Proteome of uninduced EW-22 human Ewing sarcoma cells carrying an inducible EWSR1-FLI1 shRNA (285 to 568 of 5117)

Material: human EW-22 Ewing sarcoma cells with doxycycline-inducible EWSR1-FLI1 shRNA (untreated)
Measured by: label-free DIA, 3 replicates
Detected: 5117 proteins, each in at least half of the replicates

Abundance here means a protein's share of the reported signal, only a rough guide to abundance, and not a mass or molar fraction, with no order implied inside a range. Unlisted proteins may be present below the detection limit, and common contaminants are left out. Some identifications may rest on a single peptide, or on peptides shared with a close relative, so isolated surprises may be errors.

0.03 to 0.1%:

| gene name | protein name |
| --- | --- |
| ABCE1 | ATP-binding cassette sub-family E member 1 |
| ACAT1 | Acetyl-CoA acetyltransferase, mitochondrial |
| ACAT2 | Acetyl-CoA acetyltransferase, cytosolic |
| ACO2 | Aconitate hydratase, mitochondrial |
| ACTA1 | Actin, alpha skeletal muscle |
| ACTN1 | Alpha-actinin-1 |
| ACTR2 | Actin-related protein 2 |
| ACTR3 | Actin-related protein 3 |
| ADAR | Double-stranded RNA-specific adenosine deaminase |
| ADH5 | Alcohol dehydrogenase class-3 |
| AHSA1 | Activator of 90 kDa heat shock protein ATPase homolog 1 |
| AIFM1 | Apoptosis-inducing factor 1, mitochondrial |
| AK2 | Adenylate kinase 2, mitochondrial |
| AKR1A1 | Aldo-keto reductase family 1 member A1 |
| ALDH18A1 | Delta-1-pyrroline-5-carboxylate synthase |
| ALDH1A1 | Aldehyde dehydrogenase 1A1 |
| ALDH9A1 | 4-trimethylaminobutyraldehyde dehydrogenase |
| ALYREF | THO complex subunit 4 |
| AMPD2 | AMP deaminase 2 |
| ANP32A | Acidic leucine-rich nuclear phosphoprotein 32 family member A |
| ANP32B | Acidic leucine-rich nuclear phosphoprotein 32 family member B |
| ANP32E | Acidic leucine-rich nuclear phosphoprotein 32 family member E |
| APMAP | Adipocyte plasma membrane-associated protein |
| ARHGAP17 | Rho GTPase-activating protein 17 |
| ARHGDIA | Rho GDP-dissociation inhibitor 1 |
| ATP1A1 | Sodium/potassium-transporting ATPase subunit alpha-1 |
| ATP2A2 | Sarcoplasmic/endoplasmic reticulum calcium ATPase 2 |
| ATXN10 | Ataxin-10 |
| BLTP3A | Bridge-like lipid transfer protein family member 3A |
| BSG | Basigin |
| BTF3L4 | Transcription factor BTF3 homolog 4 |
| C1QBP | Complement component 1 Q subcomponent-binding protein, mitochondrial |
| CACYBP | Calcyclin-binding protein |
| CALD1 | Caldesmon |
| CALM1 | Calmodulin |
| CALU | Calumenin |
| CAPRIN1 | Caprin-1 |
| CARS2 | Probable cysteine--tRNA ligase, mitochondrial |
| CBR1 | Carbonyl reductase [NADPH] 1 |
| CDC5L | Cell division cycle 5-like protein |
| CDK1 | Cyclin-dependent kinase 1 |
| CHD6 | Chromodomain-helicase-DNA-binding protein 6 |
| CHRD | Chordin |
| CKAP4 | Cytoskeleton-associated protein 4 |
| CLIC1 | Chloride intracellular channel protein 1 |
| CLIP2 | CAP-Gly domain-containing linker protein 2 |
| CNN3 | Calponin-3 |
| COPA | Coatomer subunit alpha |
| COPB1 | Coatomer subunit beta |
| COPB2 | Coatomer subunit beta' |
| CRABP1 | Cellular retinoic acid-binding protein 1 |
| CRMP1 | Dihydropyrimidinase-related protein 1 |
| CSDE1 | Cold shock domain-containing protein E1 |
| CSRP1 | Cysteine and glycine-rich protein 1 |
| CYB5R3 | NADH-cytochrome b5 reductase 3 |
| CYC1 | Cytochrome c1, heme protein, mitochondrial |
| CYRIB | CYFIP-related Rac1 interactor B |
| DARS1 | Aspartate--tRNA ligase, cytoplasmic |
| DDB1 | DNA damage-binding protein 1 |
| DDOST | Dolichyl-diphosphooligosaccharide--protein glycosyltransferase 48 kDa subunit |
| DDX39B | Spliceosome RNA helicase DDX39B |
| DDX6 | Probable ATP-dependent RNA helicase DDX6 |
| DHCR24 | Delta(24)-sterol reductase |
| DNAJA1 | DnaJ homolog subfamily A member 1 |
| DNAJB1 | DnaJ homolog subfamily B member 1 |
| DNM1L | Dynamin-1-like protein |
| DSTN | Destrin |
| EEF1A2 | Elongation factor 1-alpha 2 |
| EEF1B2 | Elongation factor 1-beta |
| EFTUD2 | 116 kDa U5 small nuclear ribonucleoprotein component |
| EIF2S1 | Eukaryotic translation initiation factor 2 subunit 1 |
| EIF2S2 | Eukaryotic translation initiation factor 2 subunit 2 |
| EIF3D | Eukaryotic translation initiation factor 3 subunit D |
| EIF3G | Eukaryotic translation initiation factor 3 subunit G |
| EIF4A3 | Eukaryotic initiation factor 4A-III |
| EIF4G2 | Eukaryotic translation initiation factor 4 gamma 2 |
| EIF4H | Eukaryotic translation initiation factor 4H |
| EIF5A | Eukaryotic translation initiation factor 5A-1 |
| EIF5B | Eukaryotic translation initiation factor 5B |
| EIF6 | Eukaryotic translation initiation factor 6 |
| ELAVL1 | ELAV-like protein 1 |
| EPB41 | Protein 4.1 |
| ESD | S-formylglutathione hydrolase |
| ESYT1 | Extended synaptotagmin-1 |
| EZR | Ezrin |
| FBL | rRNA 2'-O-methyltransferase fibrillarin |
| FDPS | Farnesyl pyrophosphate synthase |
| FUS | RNA-binding protein FUS |
| FYN | Tyrosine-protein kinase Fyn |
| GARS1 | Glycine--tRNA ligase |
| GART | Trifunctional purine biosynthetic protein adenosine-3 |
| GCN1 | Stalled ribosome sensor GCN1 |
| GDI1 | Rab GDP dissociation inhibitor alpha |
| GFM1 | Elongation factor G, mitochondrial |
| GFPT1 | Glutamine--fructose-6-phosphate aminotransferase [isomerizing] 1 |
| GLG1 | Golgi apparatus protein 1 |
| GLO1 | Lactoylglutathione lyase |
| GPI | Glucose-6-phosphate isomerase |
| GSTM2 | Glutathione S-transferase Mu 2 |
| GSTM3 | Glutathione S-transferase Mu 3 |
| GTF2I | General transcription factor II-I |
| H3-3A | Histone H3.3 |
| HADHA | Trifunctional enzyme subunit alpha, mitochondrial |
| HDLBP | Vigilin |
| HIP1R | Huntingtin-interacting protein 1-related protein |
| HMGB2 | High mobility group protein B2 |
| HMGB3 | High mobility group protein B3 |
| HNRNPA0 | Heterogeneous nuclear ribonucleoprotein A0 |
| HNRNPA3 | Heterogeneous nuclear ribonucleoprotein A3 |
| HNRNPDL | Heterogeneous nuclear ribonucleoprotein D-like |
| HNRNPF | Heterogeneous nuclear ribonucleoprotein F |
| HNRNPH1 | Heterogeneous nuclear ribonucleoprotein H |
| HNRNPUL1 | Heterogeneous nuclear ribonucleoprotein U-like protein 1 |
| HNRNPUL2 | Heterogeneous nuclear ribonucleoprotein U-like protein 2 |
| HSP90AB2P | Putative heat shock protein HSP 90-beta 2 |
| IARS2 | Isoleucine--tRNA ligase, mitochondrial |
| IDH1 | Isocitrate dehydrogenase [NADP] cytoplasmic |
| IMMT | MICOS complex subunit MIC60 |
| IPO7 | Importin-7 |
| KARS1 | Lysine--tRNA ligase |
| KHDRBS1 | KH domain-containing, RNA-binding, signal transduction-associated protein 1 |
| KIF5B | Kinesin-1 heavy chain |
| KPNA2 | Importin subunit alpha-1 |
| LARS1 | Leucine--tRNA ligase, cytoplasmic |
| LASP1 | LIM and SH3 domain protein 1 |
| LMAN1 | Protein ERGIC-53 |
| LMAN2 | Vesicular integral-membrane protein VIP36 |
| LMNA | Prelamin-A/C |
| LMNB1 | Lamin-B1 |
| LMNB2 | Lamin-B2 |
| LRP1 | Prolow-density lipoprotein receptor-related protein 1 |
| LRRC47 | Leucine-rich repeat-containing protein 47 |
| LRRC59 | Leucine-rich repeat-containing protein 59 |
| MACROH2A1 | Core histone macro-H2A.1 |
| MAGEE1 | Melanoma-associated antigen E1 |
| MAP1A | Microtubule-associated protein 1A |
| MAP1B | Microtubule-associated protein 1B |
| MARS1 | Methionine--tRNA ligase, cytoplasmic |
| MAT2A | S-adenosylmethionine synthase isoform type-2 |
| MCM2 | DNA replication licensing factor MCM2 |
| MCM4 | DNA replication licensing factor MCM4 |
| MCM5 | DNA replication licensing factor MCM5 |
| MCM6 | DNA replication licensing factor MCM6 |
| MCM7 | DNA replication licensing factor MCM7 |
| MDH1 | Malate dehydrogenase, cytoplasmic |
| METAP2 | Methionine aminopeptidase 2 |
| MIF | Macrophage migration inhibitory factor |
| MTDH | Protein LYRIC |
| NAA15 | N-alpha-acetyltransferase 15, NatA auxiliary subunit |
| NAP1L1 | Nucleosome assembly protein 1-like 1 |
| NAXE | NAD(P)H-hydrate epimerase |
| NOL11 | Nucleolar protein 11 |
| NOP56 | Nucleolar protein 56 |
| NOP58 | Nucleolar protein 58 |
| NRDC | Nardilysin |
| NUMA1 | Nuclear mitotic apparatus protein 1 |
| NUP93 | Nuclear pore complex protein Nup93 |
| NXF1 | Nuclear RNA export factor 1 |
| OLA1 | Obg-like ATPase 1 |
| OTUB1 | Ubiquitin thioesterase OTUB1 |
| PABPC1 | Polyadenylate-binding protein 1 |
| PAICS | Bifunctional phosphoribosylaminoimidazole carboxylase/phosphoribosylaminoimidazole succinocarboxamide synthetase |
| PDCD6IP | Programmed cell death 6-interacting protein |
| PDHA1 | Pyruvate dehydrogenase E1 component subunit alpha, somatic form, mitochondrial |
| PDHB | Pyruvate dehydrogenase E1 component subunit beta, mitochondrial |
| PFAS | Phosphoribosylformylglycinamidine synthase |
| PGAM1 | Phosphoglycerate mutase 1 |
| PGLS | 6-phosphogluconolactonase |
| PGRMC1 | Membrane-associated progesterone receptor component 1 |
| PIK3CB | Phosphatidylinositol 4,5-bisphosphate 3-kinase catalytic subunit beta isoform |
| PLD3 | 5'-3' exonuclease PLD3 |
| PPHLN1 | Periphilin-1 |
| PRDX4 | Peroxiredoxin-4 |
| PREX1 | Phosphatidylinositol 3,4,5-trisphosphate-dependent Rac exchanger 1 protein |
| PSMA1 | Proteasome subunit alpha type-1 |
| PSMA2 | Proteasome subunit alpha type-2 |
| PSMA5 | Proteasome subunit alpha type-5 |
| PSMA6 | Proteasome subunit alpha type-6 |
| PSMB1 | Proteasome subunit beta type-1 |
| PSMC1 | 26S proteasome regulatory subunit 4 |
| PSMC2 | 26S proteasome regulatory subunit 7 |
| PSMC3 | 26S proteasome regulatory subunit 6A |
| PSMC4 | 26S proteasome regulatory subunit 6B |
| PSMC6 | 26S proteasome regulatory subunit 10B |
| PSMD1 | 26S proteasome non-ATPase regulatory subunit 1 |
| PSMD2 | 26S proteasome non-ATPase regulatory subunit 2 |
| PSMD3 | 26S proteasome non-ATPase regulatory subunit 3 |
| PTGES3 | Prostaglandin E synthase 3 |
| PTMA | Prothymosin alpha |
| PTPN12 | Tyrosine-protein phosphatase non-receptor type 12 |
| PUF60 | Poly(U)-binding-splicing factor PUF60 |
| RANBP1 | Ran-specific GTPase-activating protein |
| RANGAP1 | Ran GTPase-activating protein 1 |
| RARS1 | Arginine--tRNA ligase, cytoplasmic |
| RBBP4 | Histone-binding protein RBBP4 |
| RBBP7 | Histone-binding protein RBBP7 |
| RBM46 | Probable RNA-binding protein 46 |
| RHOT1 | Mitochondrial Rho GTPase 1 |
| RPA1 | Replication protein A 70 kDa DNA-binding subunit |
| RPL10 | Large ribosomal subunit protein uL16 |
| RPL13A | Large ribosomal subunit protein uL13 |
| RPL18A | Large ribosomal subunit protein eL20 |
| RPL19 | Large ribosomal subunit protein eL19 |
| RPL21 | Large ribosomal subunit protein eL21 |
| RPL24 | Large ribosomal subunit protein eL24 |
| RPL28 | Large ribosomal subunit protein eL28 |
| RPL29 | Large ribosomal subunit protein eL29 |
| RPL31 | Large ribosomal subunit protein eL31 |
| RPL32 | Large ribosomal subunit protein eL32 |
| RPL35 | Large ribosomal subunit protein uL29 |
| RPL35A | Large ribosomal subunit protein eL33 |
| RPL36 | Large ribosomal subunit protein eL36 |
| RPL38 | Large ribosomal subunit protein eL38 |
| RPLP0 | Large ribosomal subunit protein uL10 |
| RPLP1 | Large ribosomal subunit protein P1 |
| RPLP2 | Large ribosomal subunit protein P2 |
| RPN2 | Dolichyl-diphosphooligosaccharide--protein glycosyltransferase subunit 2 |
| RPS10 | Small ribosomal subunit protein eS10 |
| RPS11 | Small ribosomal subunit protein uS17 |
| RPS16 | Small ribosomal subunit protein uS9 |
| RPS20 | Small ribosomal subunit protein uS10 |
| RPS25 | Small ribosomal subunit protein eS25 |
| RSBN1L | Lysine-specific demethylase RSBN1L |
| RSL1D1 | Ribosomal L1 domain-containing protein 1 |
| RTN4 | Reticulon-4 |
| RUVBL1 | RuvB-like 1 |
| RUVBL2 | RuvB-like 2 |
| SAC3D1 | SAC3 domain-containing protein 1 |
| SCCPDH | Saccharopine dehydrogenase-like oxidoreductase |
| SCYL2 | SCY1-like protein 2 |
| SEC22B | Vesicle-trafficking protein SEC22b |
| SEC31A | Protein transport protein Sec31A |
| SEPTIN2 | Septin-2 |
| SEPTIN7 | Septin-7 |
| SEPTIN9 | Septin-9 |
| SF3A1 | Splicing factor 3A subunit 1 |
| SF3B2 | Splicing factor 3B subunit 2 |
| SGF29 | SAGA-associated factor 29 |
| SHMT2 | Serine hydroxymethyltransferase, mitochondrial |
| SLC12A2 | Solute carrier family 12 member 2 |
| SLC25A3 | Solute carrier family 25 member 3 |
| SLC25A4 | ADP/ATP translocase 1 |
| SNRPD2 | Small nuclear ribonucleoprotein Sm D2 |
| SNRPD3 | Small nuclear ribonucleoprotein Sm D3 |
| SORD | Sorbitol dehydrogenase |
| SRM | Spermidine synthase |
| SRRM2 | Serine/arginine repetitive matrix protein 2 |
| SRRT | Serrate RNA effector molecule homolog |
| SSRP1 | FACT complex subunit SSRP1 |
| STAU1 | Double-stranded RNA-binding protein Staufen homolog 1 |
| STMN1 | Stathmin |
| STRAP | Serine-threonine kinase receptor-associated protein |
| TALDO1 | Transaldolase |
| TARDBP | TAR DNA-binding protein 43 |
| TFRC | Transferrin receptor protein 1 |
| THRAP3 | Thyroid hormone receptor-associated protein 3 |
| TNPO1 | Transportin-1 |
| TPM3 | Tropomyosin alpha-3 chain |
| TPR | Nucleoprotein TPR |
| TRIM4 | E3 ubiquitin-protein ligase TRIM4 |
| TTN | Titin |
| TUBA8 | Tubulin alpha-8 chain |
| TUBB4B | Tubulin beta-4B chain |
| TUBB6 | Tubulin beta-6 chain |
| TXNL1 | Thioredoxin-like protein 1 |
| UBA2 | SUMO-activating enzyme subunit 2 |
| UBR4 | E3 ubiquitin-protein ligase UBR4 |
| UGGT1 | UDP-glucose:glycoprotein glucosyltransferase 1 |
| UQCRC1 | Cytochrome b-c1 complex subunit 1, mitochondrial |
| UQCRC2 | Cytochrome b-c1 complex subunit 2, mitochondrial |
| URB1 | Nucleolar pre-ribosomal-associated protein 1 |
| USO1 | General vesicular transport factor p115 |
| USP14 | Ubiquitin carboxyl-terminal hydrolase 14 |
| USP5 | Ubiquitin carboxyl-terminal hydrolase 5 |
| USP7 | Ubiquitin carboxyl-terminal hydrolase 7 |
| UTRN | Utrophin |
| VDAC3 | Non-selective voltage-gated ion channel VDAC3 |
| VPS13A | Intermembrane lipid transfer protein VPS13A |
| VPS35 | Vacuolar protein sorting-associated protein 35 |
| WDR1 | WD repeat-containing protein 1 |
| XRN2 | 5'-3' exoribonuclease 2 |
| YARS1 | Tyrosine--tRNA ligase, cytoplasmic |
| ZMYND8 | MYND-type zinc finger-containing chromatin reader ZMYND8 |
| ZYX | Zyxin |